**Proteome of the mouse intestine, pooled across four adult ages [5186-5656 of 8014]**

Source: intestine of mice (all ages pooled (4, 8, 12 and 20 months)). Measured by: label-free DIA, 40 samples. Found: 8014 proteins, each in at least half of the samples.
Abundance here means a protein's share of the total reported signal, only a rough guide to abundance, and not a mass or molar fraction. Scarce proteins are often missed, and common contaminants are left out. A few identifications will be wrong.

| rank | symbol | amount (ppm) |
| --- | --- | --- |
| 5186 | Sorbs3 | 8.2 |
| 5187 | Slc35b2 | 8.2 |
| 5188 | Igkv16-104 | 8.2 |
| 5189 | Dnajb5 | 8.2 |
| 5190 | Wls | 8.2 |
| 5191 | Wipi2 | 8.2 |
| 5192 | Prkg2 | 8.2 |
| 5193 | Tyms | 8.2 |
| 5194 | Jmjd6 | 8.2 |
| 5195 | Nmu | 8.2 |
| 5196 | Ighv1-85 | 8.2 |
| 5197 | Rpap3 | 8.2 |
| 5198 | Ighd | 8.2 |
| 5199 | Tubgcp3 | 8.2 |
| 5200 | Gpatch11 | 8.2 |
| 5201 | Thbs4 | 8.1 |
| 5202 | Armh3 | 8.1 |
| 5203 | Gtf3c4 | 8.1 |
| 5204 | Penk | 8.1 |
| 5205 | Pms1 | 8.1 |
| 5206 | Eef1a2 | 8.1 |
| 5207 | Pde4dip | 8.1 |
| 5208 | Clmn | 8.1 |
| 5209 | Epb41l4b | 8.1 |
| 5210 | Itgb6 | 8.1 |
| 5211 | Eri3 | 8.1 |
| 5212 | Chm | 8.1 |
| 5213 | Naa20 | 8.1 |
| 5214 | Ca14 | 8.1 |
| 5215 | Myo3b | 8.1 |
| 5216 | Pik3r4 | 8.1 |
| 5217 | Ttc39a | 8.1 |
| 5218 | Arb2a | 8.1 |
| 5219 | Slc7a6os | 8.1 |
| 5220 | Vav1 | 8.1 |
| 5221 | Emg1 | 8.1 |
| 5222 | Mocos | 8.1 |
| 5223 | Stag1 | 8.1 |
| 5224 | Mcat | 8.1 |
| 5225 | Pus7 | 8.1 |
| 5226 | Qsox2 | 8 |
| 5227 | Rbsn | 8 |
| 5228 | Igkv2-109 | 8 |
| 5229 | Agpat5 | 8 |
| 5230 | Nmnat1 | 8 |
| 5231 | Pbk | 8 |
| 5232 | Mettl27 | 8 |
| 5233 | Dnaja4 | 8 |
| 5234 | L2hgdh | 8 |
| 5235 | Cpeb4 | 8 |
| 5236 | Ndufaf7 | 8 |
| 5237 | Clec10a | 8 |
| 5238 | Naa30 | 8 |
| 5239 | Rps6ka5 | 8 |
| 5240 | Ppm1l | 8 |
| 5241 | Tor3a | 8 |
| 5242 | Acp3 | 8 |
| 5243 | Ctnna2 | 8 |
| 5244 | Snx15 | 8 |
| 5245 | Atp8a1 | 8 |
| 5246 | Cnot10 | 8 |
| 5247 | Tgfbr3 | 8 |
| 5248 | Ankhd1 | 8 |
| 5249 | Cmtm4 | 8 |
| 5250 | Dhx32 | 8 |
| 5251 | Abcc4 | 8 |
| 5252 | Tmem219 | 7.9 |
| 5253 | Heatr1 | 7.9 |
| 5254 | Elp5 | 7.9 |
| 5255 | Vps33b | 7.9 |
| 5256 | Vat1l | 7.9 |
| 5257 | Pak4 | 7.9 |
| 5258 | Miga2 | 7.9 |
| 5259 | Ly6c2 | 7.9 |
| 5260 | Pigg | 7.9 |
| 5261 | Ss18 | 7.9 |
| 5262 | Ubl3 | 7.9 |
| 5263 | Fmo1 | 7.9 |
| 5264 | Rab34 | 7.9 |
| 5265 | Ppcdc | 7.9 |
| 5266 | Itga8 | 7.9 |
| 5267 | Atpaf1 | 7.8 |
| 5268 | Mtcl3 | 7.8 |
| 5269 | Rab13 | 7.8 |
| 5270 | Farp2 | 7.8 |
| 5271 | Igkv12-46 | 7.8 |
| 5272 | Ralgapb | 7.8 |
| 5273 | Tagln3 | 7.8 |
| 5274 | Nrp2 | 7.8 |
| 5275 | Slc6a20b/Slc6a20a | 7.8 |
| 5276 | Ddx20 | 7.8 |
| 5277 | Ankh | 7.8 |
| 5278 | Itprid2 | 7.8 |
| 5279 | Hebp2 | 7.8 |
| 5280 | Mup2 | 7.8 |
| 5281 | Wrnip1 | 7.8 |
| 5282 | Gkn2 | 7.8 |
| 5283 | Homer1 | 7.8 |
| 5284 | Secisbp2l | 7.7 |
| 5285 | Pgm2l1 | 7.7 |
| 5286 | Folr2 | 7.7 |
| 5287 | Gpr39 | 7.7 |
| 5288 | Dusp23 | 7.7 |
| 5289 | Igkv3-5 | 7.7 |
| 5290 | Mrpl33 | 7.7 |
| 5291 | Gulp1 | 7.7 |
| 5292 | Cdk1 | 7.7 |
| 5293 | Exosc2 | 7.7 |
| 5294 | Slc30a1 | 7.7 |
| 5295 | Ptprcap | 7.7 |
| 5296 | Pacrg | 7.7 |
| 5297 | Zdhhc20 | 7.7 |
| 5298 | Znf330 | 7.7 |
| 5299 | Becn1 | 7.7 |
| 5300 | Mrgbp | 7.7 |
| 5301 | Gsdmc4 | 7.7 |
| 5302 | Commd5 | 7.7 |
| 5303 | Polr1d | 7.7 |
| 5304 | Ascc3 | 7.7 |
| 5305 | Map1a | 7.7 |
| 5306 | Ints10 | 7.7 |
| 5307 | Tnpo2 | 7.7 |
| 5308 | Foxred1 | 7.7 |
| 5309 | Ctr9 | 7.7 |
| 5310 | Wdr45 | 7.6 |
| 5311 | Pip4k2a | 7.6 |
| 5312 | Gpx7 | 7.6 |
| 5313 | Ighv1-74 | 7.6 |
| 5314 | Lsm1 | 7.6 |
| 5315 | Sdf2 | 7.6 |
| 5316 | Pnpla6 | 7.6 |
| 5317 | Plekha2 | 7.6 |
| 5318 | Tnip1 | 7.6 |
| 5319 | Cttnbp2nl | 7.6 |
| 5320 | Hpdl | 7.6 |
| 5321 | Med10 | 7.6 |
| 5322 | Commd10 | 7.6 |
| 5323 | Gbp6 | 7.6 |
| 5324 | Coq8b | 7.6 |
| 5325 | Tapt1 | 7.6 |
| 5326 | Slc39a5 | 7.6 |
| 5327 | Cflar | 7.6 |
| 5328 | Las1l | 7.6 |
| 5329 | Znf830 | 7.6 |
| 5330 | Kat7 | 7.6 |
| 5331 | Dnaaf10 | 7.6 |
| 5332 | Dgkz | 7.6 |
| 5333 | Taf10 | 7.6 |
| 5334 | Gspt2 | 7.5 |
| 5335 | Nop9 | 7.5 |
| 5336 | Mtif2 | 7.5 |
| 5337 | Trmt6 | 7.5 |
| 5338 | Pyurf | 7.5 |
| 5339 | Psmg4 | 7.5 |
| 5340 | Usp19 | 7.5 |
| 5341 | Slc38a10 | 7.5 |
| 5342 | Ankrd40cl | 7.5 |
| 5343 | Imp3 | 7.5 |
| 5344 | Ighv3-6 | 7.5 |
| 5345 | Tex10 | 7.5 |
| 5346 | Apbb1ip | 7.5 |
| 5347 | Tbl3 | 7.5 |
| 5348 | Ccdc167 | 7.5 |
| 5349 | Wdr4 | 7.5 |
| 5350 | Slc4a2 | 7.5 |
| 5351 | Nisch | 7.5 |
| 5352 | Bckdhb | 7.5 |
| 5353 | Dmxl1 | 7.5 |
| 5354 | P33monox | 7.5 |
| 5355 | Daam1 | 7.5 |
| 5356 | Erlec1 | 7.5 |
| 5357 | Aven | 7.5 |
| 5358 | Hykk | 7.4 |
| 5359 | Urah | 7.4 |
| 5360 | Tmem115 | 7.4 |
| 5361 | Gemin5 | 7.4 |
| 5362 | Igkv3-4 | 7.4 |
| 5363 | Dmac2l | 7.4 |
| 5364 | Nipbl | 7.4 |
| 5365 | Slfn9 | 7.4 |
| 5366 | Rrp15 | 7.4 |
| 5367 | Plek | 7.4 |
| 5368 | Rbm6 | 7.4 |
| 5369 | Dpp8 | 7.4 |
| 5370 | Tmem106b | 7.4 |
| 5371 | Alpl | 7.4 |
| 5372 | Fer | 7.4 |
| 5373 | Sash1 | 7.4 |
| 5374 | Phf14 | 7.4 |
| 5375 | Fars2 | 7.4 |
| 5376 | Tbc1d9b | 7.3 |
| 5377 | Crb3 | 7.3 |
| 5378 | Ptprg | 7.3 |
| 5379 | Tmem176a | 7.3 |
| 5380 | Adam9 | 7.3 |
| 5381 | Sil1 | 7.3 |
| 5382 | Nectin1 | 7.3 |
| 5383 | Chka | 7.3 |
| 5384 | Rif1 | 7.3 |
| 5385 | Nlrx1 | 7.3 |
| 5386 | Bcar3 | 7.3 |
| 5387 | Mup20 | 7.3 |
| 5388 | Tmub1 | 7.3 |
| 5389 | Kiaa0513 | 7.3 |
| 5390 | Rep15 | 7.3 |
| 5391 | Rtn1 | 7.3 |
| 5392 | Amph | 7.3 |
| 5393 | Mvb12a | 7.3 |
| 5394 | Prpf18 | 7.3 |
| 5395 | Fgl2 | 7.3 |
| 5396 | Toe1 | 7.3 |
| 5397 | Znf512 | 7.3 |
| 5398 | Nfib | 7.3 |
| 5399 | Eif2d | 7.3 |
| 5400 | Tmem63a | 7.3 |
| 5401 | Acsm3 | 7.3 |
| 5402 | Psme4 | 7.2 |
| 5403 | Trappc10 | 7.2 |
| 5404 | Hmgcr | 7.2 |
| 5405 | Hsd3b1 | 7.2 |
| 5406 | Ints9 | 7.2 |
| 5407 | Dmap1 | 7.2 |
| 5408 | Uhrf1 | 7.2 |
| 5409 | Cend1 | 7.2 |
| 5410 | Golga7 | 7.2 |
| 5411 | Trappc2 | 7.2 |
| 5412 | Dhx38 | 7.2 |
| 5413 | Xpnpep3 | 7.2 |
| 5414 | Taf7 | 7.2 |
| 5415 | Diaph2 | 7.2 |
| 5416 | Mrpl42 | 7.2 |
| 5417 | Cnksr1 | 7.2 |
| 5418 | Dgkd | 7.2 |
| 5419 | Bag4 | 7.2 |
| 5420 | Exosc1 | 7.2 |
| 5421 | Tubgcp2 | 7.2 |
| 5422 | Rasa2 | 7.2 |
| 5423 | Ncf4 | 7.2 |
| 5424 | N4bp1 | 7.2 |
| 5425 | Fas | 7.2 |
| 5426 | Ptprn | 7.2 |
| 5427 | Vamp4 | 7.2 |
| 5428 | Serpinb8 | 7.2 |
| 5429 | Lsm12 | 7.1 |
| 5430 | Arfrp1 | 7.1 |
| 5431 | Wdr48 | 7.1 |
| 5432 | Mlst8 | 7.1 |
| 5433 | Mettl16 | 7.1 |
| 5434 | Ift22 | 7.1 |
| 5435 | Zmynd8 | 7.1 |
| 5436 | Pi4k2a | 7.1 |
| 5437 | Tmcc1 | 7.1 |
| 5438 | Tbp | 7.1 |
| 5439 | Slc12a6 | 7.1 |
| 5440 | Igkv4-63 | 7.1 |
| 5441 | Met | 7 |
| 5442 | Phf3 | 7 |
| 5443 | Aff4 | 7 |
| 5444 | Ppip5k1 | 7 |
| 5445 | Derl2 | 7 |
| 5446 | Ralgps2 | 7 |
| 5447 | Nrbp2 | 7 |
| 5448 | Poglut1 | 7 |
| 5449 | Il10rb | 7 |
| 5450 | Irf2bp1 | 7 |
| 5451 | Nob1 | 7 |
| 5452 | Nt5dc1 | 7 |
| 5453 | Mtpap | 7 |
| 5454 | Plcb4 | 7 |
| 5455 | Sppl2a | 7 |
| 5456 | Klhl9 | 7 |
| 5457 | Pard3 | 7 |
| 5458 | Pkd2 | 7 |
| 5459 | Sco2 | 7 |
| 5460 | Brd2 | 7 |
| 5461 | Lage3 | 7 |
| 5462 | Custos | 7 |
| 5463 | Myo5c | 7 |
| 5464 | Ranbp9 | 7 |
| 5465 | Smad1 | 7 |
| 5466 | Cetn3 | 7 |
| 5467 | Cradd | 6.9 |
| 5468 | Esrp2 | 6.9 |
| 5469 | Ctu2 | 6.9 |
| 5470 | Paqr4 | 6.9 |
| 5471 | Trafd1 | 6.9 |
| 5472 | Ncdn | 6.9 |
| 5473 | Ythdc1 | 6.9 |
| 5474 | Ralgapa2 | 6.9 |
| 5475 | Wdr13 | 6.9 |
| 5476 | Rbp4 | 6.9 |
| 5477 | Atp9a | 6.9 |
| 5478 | Prg3 | 6.9 |
| 5479 | Sfrp1 | 6.9 |
| 5480 | Lgalsl | 6.8 |
| 5481 | Maea | 6.8 |
| 5482 | Kxd1 | 6.8 |
| 5483 | Tyk2 | 6.8 |
| 5484 | Cd55 | 6.8 |
| 5485 | Tjap1 | 6.8 |
| 5486 | Scaf11 | 6.8 |
| 5487 | Als2 | 6.8 |
| 5488 | Atp7a | 6.8 |
| 5489 | Cdh5 | 6.8 |
| 5490 | Rbm28 | 6.8 |
| 5491 | Prkd2 | 6.8 |
| 5492 | Nanp | 6.8 |
| 5493 | Ifrd2 | 6.8 |
| 5494 | Wac | 6.8 |
| 5495 | Sfswap | 6.8 |
| 5496 | Ppbp | 6.8 |
| 5497 | Rprd1a | 6.7 |
| 5498 | Sorl1 | 6.7 |
| 5499 | Smap2 | 6.7 |
| 5500 | Trim15 | 6.7 |
| 5501 | Focad | 6.7 |
| 5502 | Rrm2 | 6.7 |
| 5503 | Tmem168 | 6.7 |
| 5504 | Mad1l1 | 6.7 |
| 5505 | Dcun1d5 | 6.7 |
| 5506 | Pih1d1 | 6.7 |
| 5507 | Mrpl57 | 6.7 |
| 5508 | Pcsk1 | 6.7 |
| 5509 | Scyl3 | 6.7 |
| 5510 | Zc3h13 | 6.7 |
| 5511 | Cdc16 | 6.7 |
| 5512 | Tbc1d17 | 6.7 |
| 5513 | Dennd3 | 6.7 |
| 5514 | Ptdss1 | 6.7 |
| 5515 | Slc35a1 | 6.7 |
| 5516 | Hdac6 | 6.7 |
| 5517 | Dhx36 | 6.7 |
| 5518 | Irf2bpl | 6.7 |
| 5519 | Urgcp | 6.7 |
| 5520 | Med25 | 6.7 |
| 5521 | Serinc2 | 6.6 |
| 5522 | Pacs1 | 6.6 |
| 5523 | Swi5 | 6.6 |
| 5524 | Arhgap25 | 6.6 |
| 5525 | Rap2b | 6.6 |
| 5526 | Aqp11 | 6.6 |
| 5527 | Myl4 | 6.6 |
| 5528 | Mrps12 | 6.6 |
| 5529 | Muc6 | 6.6 |
| 5530 | Pex11a | 6.6 |
| 5531 | Magi1 | 6.6 |
| 5532 | Rnf170 | 6.6 |
| 5533 | Mepce | 6.6 |
| 5534 | Cnrip1 | 6.6 |
| 5535 | Nifk | 6.6 |
| 5536 | Lemd3 | 6.6 |
| 5537 | Rrp7a | 6.6 |
| 5538 | Ntpcr | 6.6 |
| 5539 | Gm49416 | 6.6 |
| 5540 | Rabggtb | 6.5 |
| 5541 | Ergic2 | 6.5 |
| 5542 | Cebpzos | 6.5 |
| 5543 | Rpp38 | 6.5 |
| 5544 | Gmpr | 6.5 |
| 5545 | Serpina3m | 6.5 |
| 5546 | Gins3 | 6.5 |
| 5547 | Cyp27a1 | 6.5 |
| 5548 | Tk1 | 6.5 |
| 5549 | Magi3 | 6.5 |
| 5550 | Tmem147 | 6.5 |
| 5551 | Ints8 | 6.5 |
| 5552 | Ankle2 | 6.5 |
| 5553 | Bloc1s1 | 6.5 |
| 5554 | Smn1 | 6.5 |
| 5555 | Khdrbs3 | 6.5 |
| 5556 | Slc27a1 | 6.5 |
| 5557 | Gmeb2 | 6.5 |
| 5558 | Tbk1 | 6.5 |
| 5559 | Mdc1 | 6.5 |
| 5560 | Morc3 | 6.5 |
| 5561 | Pde4d | 6.4 |
| 5562 | Prkch | 6.4 |
| 5563 | Casp9 | 6.4 |
| 5564 | Usf2 | 6.4 |
| 5565 | Trappc13 | 6.4 |
| 5566 | Ppan | 6.4 |
| 5567 | Dock2 | 6.4 |
| 5568 | Ppm1f | 6.4 |
| 5569 | B3galt5 | 6.4 |
| 5570 | Ormdl3 | 6.4 |
| 5571 | Mtatp6 | 6.4 |
| 5572 | Slc2a5 | 6.4 |
| 5573 | Mrps33 | 6.4 |
| 5574 | Ehd3 | 6.4 |
| 5575 | Samd8 | 6.4 |
| 5576 | Slc4a1ap | 6.4 |
| 5577 | Wwp2 | 6.4 |
| 5578 | Anapc1 | 6.4 |
| 5579 | Mtmr3 | 6.4 |
| 5580 | Crybg1 | 6.4 |
| 5581 | Bloc1s3 | 6.4 |
| 5582 | Rmnd5a | 6.4 |
| 5583 | Nectin3 | 6.4 |
| 5584 | H2-Q8 | 6.4 |
| 5585 | Slc22a5 | 6.4 |
| 5586 | Pik3c2a | 6.4 |
| 5587 | Gnpat | 6.3 |
| 5588 | Pola2 | 6.3 |
| 5589 | Gga3 | 6.3 |
| 5590 | Cdk7 | 6.3 |
| 5591 | Trim33 | 6.3 |
| 5592 | Rftn1 | 6.3 |
| 5593 | Eif4enif1 | 6.3 |
| 5594 | Gata4 | 6.3 |
| 5595 | Rnf31 | 6.3 |
| 5596 | Usp12 | 6.3 |
| 5597 | Ctsl | 6.3 |
| 5598 | Akap8l | 6.3 |
| 5599 | Efemp2 | 6.3 |
| 5600 | Skap2 | 6.3 |
| 5601 | Parl | 6.3 |
| 5602 | Slc23a4 | 6.3 |
| 5603 | Cox19 | 6.3 |
| 5604 | Sestd1 | 6.3 |
| 5605 | Q8C5K5 | 6.3 |
| 5606 | Pom121 | 6.3 |
| 5607 | Pdgfrb | 6.2 |
| 5608 | Rbpms2 | 6.2 |
| 5609 | Rbbp6 | 6.2 |
| 5610 | Rreb1 | 6.2 |
| 5611 | Efcab14 | 6.2 |
| 5612 | Washc4 | 6.2 |
| 5613 | Cblb | 6.2 |
| 5614 | Fkbp10 | 6.2 |
| 5615 | Zap70 | 6.2 |
| 5616 | Trim23 | 6.2 |
| 5617 | Pex7 | 6.2 |
| 5618 | Pno1 | 6.2 |
| 5619 | Nfkbib | 6.2 |
| 5620 | Nsmce4a | 6.2 |
| 5621 | Man1b1 | 6.2 |
| 5622 | Tlr3 | 6.2 |
| 5623 | Stk38l | 6.1 |
| 5624 | Mif4gd | 6.1 |
| 5625 | Mindy3 | 6.1 |
| 5626 | Tmem51 | 6.1 |
| 5627 | Nfkbia | 6.1 |
| 5628 | Slc2a4 | 6.1 |
| 5629 | Top3b | 6.1 |
| 5630 | Cnot6l | 6.1 |
| 5631 | Spg21 | 6.1 |
| 5632 | Oxr1 | 6.1 |
| 5633 | Ngef | 6.1 |
| 5634 | Mcur1 | 6.1 |
| 5635 | Ovca2 | 6.1 |
| 5636 | Slc49a4 | 6.1 |
| 5637 | Gtf3c2 | 6.1 |
| 5638 | C2cd5 | 6.1 |
| 5639 | Irf2 | 6.1 |
| 5640 | Abhd17b | 6.1 |
| 5641 | Cox15 | 6.1 |
| 5642 | Ebag9 | 6.1 |
| 5643 | Vcam1 | 6.1 |
| 5644 | Rab12 | 6.1 |
| 5645 | H1f10 | 6.1 |
| 5646 | Plekho1 | 6.1 |
| 5647 | Cbll1 | 6.1 |
| 5648 | Fkbp9 | 6 |
| 5649 | Mgl2 | 6 |
| 5650 | Rbp7 | 6 |
| 5651 | Tut1 | 6 |
| 5652 | Nradd | 6 |
| 5653 | Arhgef11 | 6 |
| 5654 | Cyfip2 | 6 |
| 5655 | Ythdf2 | 6 |
| 5656 | Chia | 6 |